Rattus norvegicus Bola2l2, BolA-like protein 2 [A0A8I6AEV8]

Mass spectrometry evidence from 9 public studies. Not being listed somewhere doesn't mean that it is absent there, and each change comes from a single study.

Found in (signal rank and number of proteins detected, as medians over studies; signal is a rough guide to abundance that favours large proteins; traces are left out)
PC12 cells  #310 of 3900 (1 study)
lung  #1400 of 7600 (2 studies, 1100 to 1700)
testis  #1100 of 4400 (2 studies, 1000 to 1200)
kidney tubules  #1400 of 5900 (1 study)
glomerulus  #1500 of 6200 (1 study)
kidney  #1600 of 5100 (3 studies, 1600 to 1800)
liver  #1800 of 3500 (3 studies, 1500 to 2100)
skeletal muscle  #2000 of 3400 (1 study)
atrial cardiomyocytes  #2700 of 4400 (1 study)
trigeminal ganglion  #3100 of 4800 (1 study)

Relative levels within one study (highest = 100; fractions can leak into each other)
testis 100, kidney 54, lung 52, skeletal muscle 38

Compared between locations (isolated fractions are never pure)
testis vs kidney, in Rattus norvegicus: 1.9-fold higher (n=4)
testis vs liver, in Rattus norvegicus: 1.7-fold higher (n=3)